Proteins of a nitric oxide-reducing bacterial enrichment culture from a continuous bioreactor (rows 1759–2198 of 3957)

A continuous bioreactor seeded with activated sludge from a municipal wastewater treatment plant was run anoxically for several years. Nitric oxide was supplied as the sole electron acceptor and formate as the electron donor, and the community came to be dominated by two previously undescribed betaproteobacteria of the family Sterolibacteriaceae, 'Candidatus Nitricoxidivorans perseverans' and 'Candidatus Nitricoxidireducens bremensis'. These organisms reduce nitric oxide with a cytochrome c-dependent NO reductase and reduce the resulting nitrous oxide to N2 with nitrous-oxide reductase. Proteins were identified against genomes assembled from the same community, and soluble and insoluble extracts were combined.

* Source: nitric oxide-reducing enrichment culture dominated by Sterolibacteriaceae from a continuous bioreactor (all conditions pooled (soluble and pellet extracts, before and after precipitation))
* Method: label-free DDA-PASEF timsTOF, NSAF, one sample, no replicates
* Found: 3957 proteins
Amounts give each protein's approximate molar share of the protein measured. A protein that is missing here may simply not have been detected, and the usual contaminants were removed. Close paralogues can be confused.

Id	Description	Abundance (ppm)
OEL90_06315	hydroxylamine reductase [bin4]	98
OHM77_04315	Uncharacterized protein	97
OHM77_11830	MarR family winged helix-turn-helix transcriptional regulator [bin1]	97
OEL83_08295	AMIN domain-containing protein [bin3]	97
OHM77_05940	type I restriction endonuclease subunit R [bin1]	97
OEL49_12545	preprotein translocase subunit SecA [bin7]	97
OHM77_06930	response regulator transcription factor [bin1]	97
OEL83_13545	hypothetical protein [bin3]	97
OHM77_03110	ribosome biogenesis GTPase YlqF [bin1]	96
OHM77_06635	BRO family protein [bin1]	96
OEL20_16200	carboxylating nicotinate-nucleotide diphosphorylase [bin2]	96
OHM77_10480	NTP transferase domain-containing protein [bin1]	96
OEL20_05815	4Fe-4S dicluster domain-containing protein [bin2]	96
OHM77_07750	chaperone NapD [bin1]	96
OHM77_07855	RNB domain-containing ribonuclease [bin1]	96
OHM77_04010	50S ribosomal protein L3 N(5)-glutamine methyltransferase [bin1]	96
OHM77_10815	2-succinyl-5-enolpyruvyl-6-hydroxy-3- cyclohexene-1-carboxylic-acid synthase [bin1]	96
OHM77_10745	cytochrome c biogenesis heme-transporting ATPase CcmA [bin1]	96
OEL86_16645	F0F1 ATP synthase subunit beta [bin6]	96
OEL20_02960	F0F1 ATP synthase subunit beta [bin2]	96
OHM77_08485	cardiolipin synthase ClsB [bin1]	96
OEL83_02895	branched-chain amino acid ABC transporter substrate-binding protein [bin3]	96
OHM77_13495	5'/3'-nucleotidase SurE [bin1]	96
OHM77_01810	diguanylate cyclase [bin1]	96
OEL88_04450	DNA topoisomerase III [bin5]	95
OHM77_10155	putative toxin-antitoxin system toxin component, PIN family [bin1]	95
OHM77_11210	octaprenyl diphosphate synthase [bin1]	95
OHM77_06915	D-alanyl-D-alanine carboxypeptidase/D-alanyl-D-alanine-endopeptidase [bin1]	95
OHM77_10795	7-carboxy-7-deazaguanine synthase QueE [bin1]	95
OEL49_14865	PilT/PilU family type 4a pilus ATPase [bin7]	95
OHM77_10025	TonB-dependent receptor [bin1]	95
OHM77_10345	type II toxin-antitoxin system CcdA family antitoxin [bin1]	95
OHM77_11755	ABC transporter ATP-binding protein/permease [bin1]	95
OHM77_11090	signal recognition particle protein [bin1]	95
OEL86_10820	aspartate aminotransferase family protein [bin6]	94
OEL88_14945	50S ribosomal protein L35 [bin5]	94
OEL83_20650	acetyl-CoA decarbonylase/synthase complex subunit gamma [bin3]	94
OEL88_01205	transcriptional regulator NrdR [bin5]	94
OHM77_11255	transcriptional regulator NrdR [bin1]	94
OHM77_06780	STAS domain-containing protein [bin1]	94
OHM77_07325	type II toxin-antitoxin system prevent-host-death family antitoxin [bin1]	94
OHM77_00135	BREX system Lon protease-like protein BrxL [bin1]	94
OEL90_14085	phosphopyruvate hydratase [bin4]	94
OHM77_00895	Uncharacterized protein	94
OHM77_13115	hydrogenase iron-sulfur subunit [bin1]	94
OHM77_05490	sigma-54 dependent transcriptional regulator [bin1]	94
OHM77_00885	Uncharacterized protein	94
OEL88_06185	acetyl-CoA C-acyltransferase family protein [bin5]	93
OHM77_09805	thiamine-phosphate kinase [bin1]	93
OHM77_05930	DUF3800 domain-containing protein [bin1]	93
OEL90_12595	adenylate kinase [bin4]	93
OEL53_05620	2-isopropylmalate synthase [bin8]	93
OHM77_07535	ATP-binding cassette domain-containing protein [bin1]	93
OHM77_13200	adenosylmethionine--8-amino-7-oxononanoate transaminase [bin1]	93
OEL88_06870	hypothetical protein [bin5]	93
OEL83_19680	50S ribosomal protein L6 [bin3]	93
OHM77_00060	helix-turn-helix domain-containing protein [bin1]	93
OHM77_13670	helix-turn-helix domain-containing protein [bin1]	93
OEL53_03560	citrate synthase [bin8]	93
OHM77_04575	leucyl/phenylalanyl-tRNA--protein transferase [bin1]	93
OHM77_12440	glycosyltransferase family 4 protein [bin1]	93
OHM77_01460	recombination mediator RecR [bin1]	93
OEL83_08405	hypothetical protein [bin3]	92
OEL49_13950	phosphomethylpyrimidine synthase ThiC [bin7]	92
OHM77_06695	Nif3-like dinuclear metal center hexameric protein [bin1]	92
OHM77_05390	response regulator transcription factor [bin1]	92
OHM77_12020	UDP-N-acetylmuramate dehydrogenase [bin1]	92
OHM77_03740	PhnD/SsuA/transferrin family substrate-binding protein [bin1]	92
OHM77_05775	phospholipase D family protein [bin1]	92
OEL88_05050	DUF4384 domain-containing protein [bin5]	92
OEL88_11030	ribosome biogenesis GTPase Der [bin5]	91
OHM77_00290	FIST C-terminal domain-containing protein [bin1]	91
OEL49_03375	methyl-accepting chemotaxis protein [bin7]	91
OEL90_13975	F0F1 ATP synthase subunit beta [bin4]	91
OHM77_10980	LamG domain-containing protein [bin1]	91
OEL83_19180	cupin [bin3]	91
OHM77_11275	protein TolR [bin1]	91
OEL83_09825	TAXI family TRAP transporter solute-binding subunit [bin3]	91
OEL88_06240	YajQ family cyclic di-GMP-binding protein [bin5]	91
OHM77_02040	protein-glutamine glutaminase family protein [bin1]	91
OEL83_19730	30S ribosomal protein S11 [bin3]	90
OEL88_10750	energy-dependent translational throttle protein EttA [bin5]	90
OEL86_04825	molybdopterin adenylyltransferase [bin6]	90
OEL20_10990	aspartate aminotransferase family protein [bin2]	90
OHM77_12455	ABC transporter permease [bin1]	90
OHM77_03810	23S rRNA (adenine(2030)-N(6))-methyltransferase RlmJ [bin1]	90
OEL88_06865	hypothetical protein [bin5]	89
OHM77_05920	Lj965 prophage protein	89
OEL88_04625	F0F1 ATP synthase subunit gamma [bin5]	89
OHM77_12150	histidinol-phosphate transaminase [bin1]	89
OEL90_06715	ketol-acid reductoisomerase [bin4]	89
OHM77_08575	ATP-binding cassette domain-containing protein [bin1]	89
OEL90_14910	glycine/sarcosine/betaine reductase complex component C subunit beta [bin4]	89
OHM77_08005	YggS family pyridoxal phosphate-dependent enzyme [bin1]	89
OHM77_11400	ATP-dependent protease subunit HslV [bin1]	89
OHM77_05855	polynucleotide adenylyltransferase PcnB [bin1]	89
OEL88_09365	electron transport complex subunit RsxC [bin5]	89
OHM77_07365	glucokinase [bin1]	89
OHM77_05150	replication-associated recombination protein A [bin1]	88
OEL90_09465	thioredoxin-dependent peroxiredoxin [bin4]	88
OHM77_03315	RNA polymerase sigma factor RpoE [bin1]	88
OEL83_12570	elongation factor G [bin3]	88
OHM77_04650	glycine zipper 2TM domain-containing protein [bin1]	88
OHM77_12420	class I SAM-dependent methyltransferase [bin1]	88
OHM77_12385	ATPase, T2SS/T4P/T4SS family [bin1]	88
OEL88_10430	UMP kinase [bin5]	88
OHM77_01720	nitroreductase [bin1]	88
OHM77_05860	2-amino-4-hydroxy-6- hydroxymethyldihydropteridine diphosphokinase [bin1]	88
OEL53_10035	CoB--CoM heterodisulfide reductase iron-sulfur subunit A family protein [bin8]	87
OEL86_09685	protease modulator HflC [bin6]	87
OHM77_10305	lipid IV(A) 3-deoxy-D-manno-octulosonic acid transferase [bin1]	87
OEL88_13815	chemotaxis protein [bin5]	87
OHM77_12305	S24 family peptidase [bin1]	87
OHM77_01645	type I-C CRISPR-associated endonuclease Cas1c [bin1]	87
OHM77_06095	c-type cytochrome [bin1]	87
OHM77_03825	DUF47 family protein [bin1]	87
OHM77_06745	imidazole glycerol phosphate synthase subunit HisH [bin1]	87
OHM77_11815	glycoside hydrolase family 15 protein [bin1]	87
OEL88_07235	adenylosuccinate lyase [bin5]	87
OEL90_13560	BMC domain-containing protein [bin4]	87
OEL83_19625	30S ribosomal protein S19 [bin3]	87
OHM77_06250	lipopolysaccharide heptosyltransferase II [bin1]	87
OHM77_05375	Ni/Fe hydrogenase subunit alpha [bin1]	87
OEL88_06950	nitrite reductase [bin5]	86
OHM77_09330	Tim44-like domain-containing protein [bin1]	86
OHM77_10325	NAD-dependent epimerase [bin1]	86
OHM77_06800	lipid asymmetry maintenance ABC transporter permease subunit MlaE [bin1]	86
OEL88_11110	outer membrane protein assembly factor BamD [bin5]	86
OHM77_10695	heme lyase CcmF/NrfE family subunit [bin1]	86
OEL83_09575	ABC transporter substrate-binding protein [bin3]	86
OHM77_02510	two-component system response regulator OmpR [bin1]	86
OHM77_00390	PAS domain-containing protein [bin1]	86
OEL86_02325	trigger factor [bin6]	86
OHM77_11105	RNA pyrophosphohydrolase [bin1]	86
OHM77_12295	NADH-quinone oxidoreductase subunit C [bin1]	86
OEL86_19100	electron transport complex subunit RsxC [bin6]	86
OEL88_10905	CTP synthase [bin5]	86
OHM77_04400	adenosylcobalamin-dependent ribonucleoside-diphosphate reductase [bin1]	85
OHM77_03405	low molecular weight phosphotyrosine protein phosphatase [bin1]	85
OHM77_01700	sensor histidine kinase [bin1]	85
OEL83_06745	ABC transporter substrate-binding protein [bin3]	85
OHM77_07875	magnesium transporter [bin1]	85
OHM77_07700	7-cyano-7-deazaguanine synthase QueC [bin1]	85
OEL49_01430	adenylate kinase [bin7]	85
OEL88_12990	2,3-diphosphoglycerate-dependent phosphoglycerate mutase [bin5]	85
OHM77_09785	recombination regulator RecX [bin1]	85
OHM77_04685	Uncharacterized protein	85
OEL20_00155	tetratricopeptide repeat protein [bin2]	85
OHM77_11285	tol-pal system-associated acyl-CoA thioesterase [bin1]	84
OEL88_00965	glutamine--fructose-6-phosphate transaminase (isomerizing) [bin5]	84
OEL83_16400	phosphoglycerate dehydrogenase [bin3]	84
OHM77_10055	mobile mystery protein A [bin1]	84
OHM77_08530	outer membrane lipoprotein LolB [bin1]	84
OHM77_12860	virulence RhuM family protein [bin1]	84
OHM77_02340	bifunctional (p)ppGpp synthetase/guanosine-3',5'-bis(diphosphate) 3'-pyrophosphohydrolase [bin1]	84
OEL90_02320	alanine--glyoxylate aminotransferase family protein [bin4]	84
OHM77_03290	signal peptidase I [bin1]	84
OEL88_11900	D-alanine--D-alanine ligase [bin5]	84
OEL90_00375	50S ribosomal protein L28 [bin4]	84
OHM77_09725	multifunctional CCA addition/repair protein [bin1]	83
OEL88_06305	sodium-translocating pyrophosphatase [bin5]	83
OHM77_06100	AsnC family transcriptional regulator [bin1]	83
OEL83_19615	50S ribosomal protein L23 [bin3]	83
OHM77_02345	polyphosphate kinase 1 [bin1]	83
OHM77_05745	dUTP diphosphatase [bin1]	83
OEL88_02890	50S ribosomal protein L25/general stress protein Ctc [bin5]	83
OEL86_17630	polyphosphate:AMP phosphotransferase [bin6]	83
OEL83_09255	hypothetical protein [bin3]	83
OEL86_19040	phosphoglycerate kinase [bin6]	83
OEL49_11910	methyl-accepting chemotaxis protein [bin7]	83
OEL83_11800	3-phosphoserine/phosphohydroxythreonine transaminase [bin3]	82
OEL83_20700	50S ribosomal protein L28 [bin3]	82
OEL88_14540	DUF2892 domain-containing protein [bin5]	82
OHM77_10640	ATP-binding protein [bin1]	82
OEL53_04650	polyribonucleotide nucleotidyltransferase [bin8]	82
OHM77_09630	Uncharacterized protein	82
OHM77_10160	DUF2628 domain-containing protein	82
OEL88_15590	DNA gyrase subunit A [bin5]	82
OEL88_16010	alanine--tRNA ligase [bin5]	82
OHM77_08380	ATP-binding protein [bin1]	82
OHM77_07505	3-oxoadipate enol-lactonase [bin1]	82
OEL90_01420	cyclodeaminase/cyclohydrolase family protein [bin4]	81
OHM77_03190	dTMP kinase [bin1]	81
OHM77_04385	thiamine pyrophosphate-binding protein [bin1]	81
OHM77_10945	Type II secretion system protein M	81
OHM77_03355	phosphate acyltransferase PlsX [bin1]	81
OHM77_10420	N-acetylneuraminate synthase family protein [bin1]	81
OHM77_03130	ACT domain-containing protein	81
OHM77_11835	cation:proton antiporter [bin1]	81
OHM77_13220	DNA repair protein RecN [bin1]	81
OEL83_02390	ATP synthase F0 subunit B [bin3]	81
OEL86_00045	DNA gyrase subunit A [bin6]	81
OEL49_11730	2,3,4,5-tetrahydropyridine-2,6-dicarboxylate N-succinyltransferase [bin7]	81
OHM77_03625	MMPL family transporter [bin1]	81
OHM77_05605	flagellar hook protein FlgE [bin1]	80
OHM77_04610	single-stranded-DNA-specific exonuclease RecJ [bin1]	80
OHM77_13265	glutamine-hydrolyzing carbamoyl-phosphate synthase small subunit [bin1]	80
OHM77_11900	excinuclease ABC subunit UvrA [bin1]	80
OEL90_12525	50S ribosomal protein L13 [bin4]	80
OHM77_08090	efflux RND transporter periplasmic adaptor subunit [bin1]	80
OEL88_05240	methyl-accepting chemotaxis protein [bin5]	80
OHM77_06615	L-threonylcarbamoyladenylate synthase [bin1]	80
OHM77_05230	dethiobiotin synthase [bin1]	80
OEL83_19725	30S ribosomal protein S13 [bin3]	80
OEL20_15605	hydrogenase small subunit [bin2]	80
OHM77_12180	phosphoglycolate phosphatase [bin1]	80
OHM77_05750	bifunctional phosphopantothenoylcysteine decarboxylase/phosphopantothenate--cysteine ligase CoaBC [bin1]	80
OEL86_12430	phasin family protein [bin6]	80
OEL20_01555	phasin family protein [bin2]	80
OEL83_15200	hypothetical protein [bin3]	80
OHM77_11770	sigma-54 dependent transcriptional regulator [bin1]	79
OHM77_02800	CBS domain-containing protein [bin1]	79
OHM77_10825	AMP-binding protein [bin1]	79
OEL20_02475	glycosyltransferase family 4 protein [bin2]	79
OEL83_12970	flagellar motor switch protein FliN [bin3]	79
OHM77_11000	ribosome biogenesis GTP-binding protein YihA/YsxC [bin1]	79
OEL86_08615	hydrogenase iron-sulfur subunit [bin6]	79
OEL53_16605	single-stranded DNA-binding protein [bin8]	79
OEL88_07650	acetolactate synthase 3 catalytic subunit [bin5]	79
OHM77_10600	polysaccharide biosynthesis protein [bin1]	79
OHM77_02680	ABC transporter substrate-binding protein	78
OEL83_16375	50S ribosomal protein L25 [bin3]	78
OEL20_19375	homoserine dehydrogenase [bin2]	78
OHM77_07525	DUF3299 domain-containing protein [bin1]	78
OHM77_07330	TRAP transporter substrate-binding protein [bin1]	78
OHM77_04445	type I-MYXAN CRISPR-associated protein Cas6/Cmx6 [bin1]	78
OEL83_09180	response regulator [bin3]	78
OHM77_11920	ABC transporter substrate-binding protein [bin1]	78
OHM77_13230	ferric iron uptake transcriptional regulator [bin1]	78
OHM77_12100	KpsF/GutQ family sugar-phosphate isomerase [bin1]	78
OEL90_13325	PspA/IM30 family protein [bin4]	78
OHM77_04525	Siroheme synthase [under95]	78
OHM77_09195	LysR substrate-binding domain-containing protein [bin1]	78
OHM77_12030	cell division protein FtsQ/DivIB [bin1]	78
OHM77_02210	Uncharacterized protein	78
OEL83_19500	quinone-interacting membrane-bound oxidoreductase complex subunit QmoC [bin3]	77
OEL20_12045	glucose-1-phosphate adenylyltransferase [bin2]	77
OEL83_07680	hypothetical protein [bin3]	77
OHM77_09140	50S ribosomal protein L11 methyltransferase [bin1]	77
OEL49_04325	ADP-glyceromanno-heptose 6-epimerase [bin7]	77
OEL20_05800	(Fe-S)-binding protein [bin2]	77
OHM77_00475	nucleoside diphosphate kinase regulator [bin1]	77
OEL20_06325	amidophosphoribosyltransferase [bin2]	77
OEL86_03225	amidophosphoribosyltransferase [bin6]	77
OEL88_13200	Tol-Pal system beta propeller repeat protein TolB [bin5]	77
OEL20_11000	argininosuccinate synthase [bin2]	77
OHM77_03795	YafY family transcriptional regulator [bin1]	77
OEL90_02200	ATP-binding protein [bin4]	77
OEL20_06345	acetyl-CoA carboxylase, carboxyltransferase subunit beta [bin2]	77
OEL86_03205	acetyl-CoA carboxylase, carboxyltransferase subunit beta [bin6]	77
OEL49_00900	TRAP transporter substrate-binding protein [bin7]	77
OHM77_12000	UDP-N-acetylmuramoyl-L-alanine--D-glutamate ligase [bin1]	76
OEL90_00235	50S ribosomal protein L19 [bin4]	76
OEL86_09180	anthranilate phosphoribosyltransferase [bin6]	76
OHM77_08180	ABC transporter ATP-binding protein [bin1]	76
OHM77_02155	class I SAM-dependent methyltransferase [bin1]	76
OHM77_05425	dTDP-4-dehydrorhamnose reductase [bin1]	76
OEL83_18480	methylenetetrahydrofolate reductase C-terminal domain-containing protein [bin3]	76
OEL53_10075	bifunctional aconitate hydratase 2/2-methylisocitrate dehydratase [bin8]	76
OEL20_06005	NADH-quinone oxidoreductase subunit D [bin2]	76
OEL86_03585	NADH-quinone oxidoreductase subunit D [bin6]	76
OEL20_11340	GspE/PulE family protein [bin2]	76
OEL83_18720	glutamate synthase-related protein [bin3]	76
OHM77_04970	type 1 glutamine amidotransferase [bin1]	76
OEL90_02315	D-2-hydroxyacid dehydrogenase [bin4]	75
OEL49_15740	proline--tRNA ligase [bin7]	75
OEL90_14915	glycine/sarcosine/betaine reductase complex component C subunit alpha [bin4]	75
OEL83_19760	translation elongation factor Ts [bin3]	75
OHM77_03030	DNA polymerase III subunit epsilon [bin1]	75
OHM77_00245	HAMP domain-containing histidine kinase [bin1]	75
OEL83_01770	electron transfer flavoprotein subunit beta/FixA family protein [bin3]	75
OHM77_05805	DNA mismatch repair endonuclease MutL [bin1]	75
OHM77_10270	glycosyltransferase [bin1]	75
OHM77_12485	cyclic pyranopterin monophosphate synthase MoaC [bin1]	75
OEL83_20080	30S ribosomal protein S16 [bin3]	75
OHM77_02560	glucose-6-phosphate dehydrogenase [bin1]	75
OHM77_10660	Uncharacterized protein	75
OEL49_00395	phosphate ABC transporter ATP-binding protein PstB [bin7]	75
OEL20_01680	histone H1-like DNA-binding protein [bin2]	75
OEL49_07440	phosphoribosylformylglycinamidine cyclo-ligase [bin7]	75
OHM77_10230	ATP-binding protein [bin1]	74
OHM77_03255	beta-N-acetylhexosaminidase [bin1]	74
OHM77_05965	EAL domain-containing protein [bin1]	74
OHM77_06355	Thioredoxin domain-containing protein	74
OHM77_07990	PDDEXK nuclease domain-containing protein [bin1]	74
OEL49_03075	fructose-bisphosphate aldolase class II [bin7]	74
OEL88_16350	30S ribosomal protein S9 [bin5]	74
OHM77_05385	histidine kinase [bin1]	74
OHM77_11765	ATP-binding protein [bin1]	74
OEL86_07820	dihydroxy-acid dehydratase [bin6]	74
OEL90_04480	sulfurtransferase TusA family protein [bin4]	74
OEL20_09470	peptidylprolyl isomerase [bin2]	74
OHM77_12335	Uncharacterized protein	74
OHM77_02260	peptide-methionine (S)-S-oxide reductase MsrA [bin1]	74
OHM77_10390	DUF1778 domain-containing protein [bin1]	74
OEL86_08005	bifunctional phosphoserine phosphatase/homoserine phosphotransferase ThrH [bin6]	74
OHM77_04955	ribosome small subunit-dependent GTPase A [bin1]	74
OEL49_08610	glutamine--fructose-6-phosphate transaminase (isomerizing) [bin7]	74
OEL20_12145	DEAD/DEAH box helicase [bin2]	74
OEL86_09385	single-stranded DNA-binding protein [bin6]	74
OHM77_09795	nicotinamide-nucleotide amidohydrolase family protein [bin1]	74
OHM77_03635	Alginate export domain-containing protein	73
OEL90_13590	cysteine hydrolase [bin4]	73
OHM77_01910	CHASE domain-containing protein [bin1]	73
OHM77_13020	Crp/Fnr family transcriptional regulator [bin1]	73
OHM77_13060	cytochrome c [bin1]	73
OHM77_08460	UDP-glucose 4-epimerase GalE [bin1]	73
OHM77_02440	erythromycin esterase family protein [bin1]	73
OEL20_13165	phosphoribosylformylglycinamidine cyclo-ligase [bin2]	73
OHM77_03090	GTP cyclohydrolase I FolE [bin1]	73
OEL83_08020	ferritin [bin3]	73
OEL86_04215	PhoH family protein [bin6]	73
OEL86_08500	DEAD/DEAH box helicase [bin6]	73
OEL88_03155	NAD(P)/FAD-dependent oxidoreductase [bin5]	73
OHM77_09205	HPP family protein [bin1]	72
OHM77_08620	MotA/TolQ/ExbB proton channel family protein [bin1]	72
OHM77_09035	MotA/TolQ/ExbB proton channel family protein [bin1]	72
OEL86_08115	phosphoribosylformylglycinamidine cyclo-ligase [bin6]	72
OHM77_02805	universal stress protein [bin1]	72
OHM77_07995	Uncharacterized protein	72
OEL86_12295	histone H1-like DNA-binding protein [bin6]	72
OEL86_11245	endolytic transglycosylase MltG [bin6]	72
OHM77_02190	glycosyltransferase family 4 protein [bin1]	72
OHM77_12250	sigma-54 dependent transcriptional regulator [bin1]	72
OHM77_10005	RNase adapter RapZ [bin1]	72
OHM77_08035	HDOD domain-containing protein [bin1]	72
OEL88_12795	peptide chain release factor 2 [bin5]	72
OHM77_06350	LytTR family DNA-binding domain-containing protein [bin1]	72
OEL53_02575	chaperonin GroEL [bin8]	72
OHM77_11395	STAS domain-containing protein [bin1]	71
OEL88_01465	glutamate-5-semialdehyde dehydrogenase [bin5]	71
OEL20_16855	ADP-glyceromanno-heptose 6-epimerase [bin2]	71
OEL53_04815	nickel-dependent hydrogenase large subunit [bin8]	71
OHM77_11890	DUF2892 domain-containing protein [bin1]	71
OEL20_14685	3-deoxy-7-phosphoheptulonate synthase [bin2]	71
OHM77_08735	right-handed parallel beta-helix repeat-containing protein [bin1]	71
OEL83_00415	hypothetical protein [bin3]	71
OEL88_10975	TRAP transporter substrate-binding protein [bin5]	71
OEL86_12465	DUF4202 domain-containing protein [bin6]	71
OEL90_12290	glycine/sarcosine/betaine reductase complex component C subunit alpha [bin4]	71
OHM77_07985	Uncharacterized protein	71
OEL83_13115	B-type flagellin [under95]	71
OEL83_13890	FAD-binding protein [bin3]	71
OEL53_12035	50S ribosomal protein L7/L12 [bin8]	71
OHM77_08435	methionyl-tRNA formyltransferase [bin1]	71
OEL20_06610	arginine--tRNA ligase [bin2]	71
OHM77_13215	NAD(+)/NADH kinase [bin1]	71
OEL90_09635	arginine repressor [bin4]	71
OEL88_14610	transketolase [bin5]	71
OEL83_16145	efflux RND transporter periplasmic adaptor subunit [bin3]	70
OEL49_13365	methyl-accepting chemotaxis protein [bin7]	70
OHM77_05305	uroporphyrinogen decarboxylase family protein [bin1]	70
OEL88_11790	D-glycero-beta-D-manno-heptose 1-phosphate adenylyltransferase [bin5]	70
OHM77_00295	endonuclease III [bin1]	70
OHM77_03855	FAD-binding oxidoreductase [bin1]	70
OHM77_05890	Fic family protein [bin1]	70
OEL20_07625	glutamate synthase subunit beta [bin2]	70
OEL83_12170	50S ribosomal protein L9 [bin3]	70
OHM77_10195	ABC transporter permease [bin1]	70
OHM77_02375	FAD-binding protein [bin1]	70
OEL90_12295	glycine/sarcosine/betaine reductase complex component C subunit beta [bin4]	70
OEL20_10055	cation acetate symporter [bin2]	70
OHM77_05820	tRNA (adenosine(37)-N6)-dimethylallyltransferase MiaA [bin1]	70
OEL88_11435	threonine synthase [bin5]	70
OEL20_08465	ATP phosphoribosyltransferase [bin2]	70
OEL86_09015	ATP phosphoribosyltransferase [bin6]	70
OHM77_04555	response regulator [bin1]	70
OHM77_13595	DUF6398 domain-containing protein [bin1]	70
OEL20_07295	dihydroxy-acid dehydratase [bin2]	70
OEL88_11910	cell division protein FtsA [bin5]	70
OEL88_04145	Asp-tRNA(Asn)/Glu-tRNA(Gln) amidotransferase subunit GatB [bin5]	70
OHM77_00130	BREX-1 system phosphatase PglZ type A [bin1]	70
OEL49_13560	30S ribosomal protein S14 [bin7]	69
OEL88_04505	DNA topoisomerase (ATP-hydrolyzing) subunit B [bin5]	69
OHM77_02140	EpsI family protein [bin1]	69
OEL83_19660	50S ribosomal protein L24 [bin3]	69
OEL83_05635	thiol peroxidase [bin3]	69
OHM77_06445	phosphotransferase [bin1]	69
OHM77_08030	NAD-dependent epimerase/dehydratase family protein [bin1]	69
OEL86_04865	glucose-1-phosphate adenylyltransferase [bin6]	69
OHM77_04500	Hdr-like menaquinol oxidoreductase cytochrome c subunit	69
OEL88_10620	Ribosomal large subunit pseudouridine synthase B [under95]	69
OHM77_13675	DUF1819 family protein [bin1]	69
OHM77_00065	DUF1819 family protein [bin1]	69
OEL20_09720	DNA topoisomerase III [bin2]	69
OHM77_07495	DNA polymerase III subunit alpha [bin1]	69
OEL90_14650	50S ribosomal protein L1 [bin4]	69
OHM77_01775	NAD-dependent DNA ligase LigA [bin1]	69
OEL83_18225	30S ribosomal protein S21 [bin3]	69
OEL83_03365	biotin/lipoyl-binding protein [bin3]	69
OHM77_09250	tRNA uridine-5-carboxymethylaminomethyl(34) synthesis enzyme MnmG [bin1]	68
OEL86_07425	formate dehydrogenase subunit beta [bin6]	68
OHM77_02240	sugar transferase [bin1]	68
OHM77_04160	RNA methyltransferase [bin1]	68
OHM77_00100	reverse transcriptase domain-containing protein [bin1]	68
OHM77_05925	DUF1829 domain-containing protein [bin1]	68
OHM77_10495	SDR family NAD(P)-dependent oxidoreductase [bin1]	68
OHM77_01600	CRISPR-associated helicase Cas3' [bin1]	68
OEL83_02400	F0F1 ATP synthase subunit delta [bin3]	68
OHM77_07375	1,4-alpha-glucan branching protein GlgB [bin1]	68
OEL88_13810	chemotaxis protein [bin5]	68
OHM77_10455	Uncharacterized protein	68
OHM77_07705	YeeE/YedE family protein [bin1]	68
OHM77_12325	EAL domain-containing protein [bin1]	67
OEL88_00120	DUF485 domain-containing protein [bin5]	67
OHM77_10725	DUF4760 domain-containing protein	67
OHM77_07355	leucyl aminopeptidase family protein [bin1]	67
OHM77_11760	PP0621 family protein [bin1]	67
OHM77_09550	D-amino acid aminotransferase [bin1]	67
OHM77_07440	hypothetical protein [under95]	67
OHM77_03930		67
OEL86_07430	formate dehydrogenase-N subunit alpha [bin6]	67
OEL20_03855	hypothetical protein [bin2]	67
OEL49_11685	UTP--glucose-1-phosphate uridylyltransferase GalU [bin7]	67
OEL83_15995	biotin/lipoyl-binding protein [bin3]	67
OEL83_00340	MoxR family ATPase [bin3]	67
OEL88_01290	glucose-1-phosphate adenylyltransferase [bin5]	67
OEL88_00035	argininosuccinate lyase [bin5]	67
OHM77_02305	UvrD-helicase domain-containing protein [bin1]	67
OEL88_15630	bifunctional 3-phosphoshikimate 1-carboxyvinyltransferase/cytidylate kinase [bin5]	67
OEL88_15170	pyridoxine 5'-phosphate synthase [bin5]	66
OEL88_15795	BrnA antitoxin family protein [bin5]	66
OHM77_11805	mechanosensitive ion channel family protein [bin1]	66
OHM77_07760	bifunctional (p)ppGpp synthetase/guanosine-3',5'-bis(diphosphate) 3'-pyrophosphohydrolase [bin1]	66
OEL83_01395	hypothetical protein [bin3]	66
OEL88_10425	ribosome recycling factor [bin5]	66
OEL53_17140	translation initiation factor IF-3 [bin8]	66
OHM77_03015	hydroxyacylglutathione hydrolase [bin1]	66
OHM77_03450	ankyrin repeat domain-containing protein [bin1]	66
OEL88_10640	tryptophan--tRNA ligase [bin5]	66
OEL83_13820	MarR family transcriptional regulator [bin3]	66
OHM77_03565	sigma-54 dependent transcriptional regulator [bin1]	66
OEL83_00180	YajG family lipoprotein [bin3]	66
OHM77_01990	GNAT family N-acetyltransferase [bin1]	66
OEL86_06880	methyl-accepting chemotaxis protein [bin6]	66
OEL49_08535	methyl-accepting chemotaxis protein [bin7]	66
OEL86_08350	adenylosuccinate lyase [bin6]	66
OHM77_12435	NAD-dependent epimerase/dehydratase family protein [bin1]	65
OHM77_02165	sulfotransferase [bin1]	65
OHM77_01935	transcriptional regulator [bin1]	65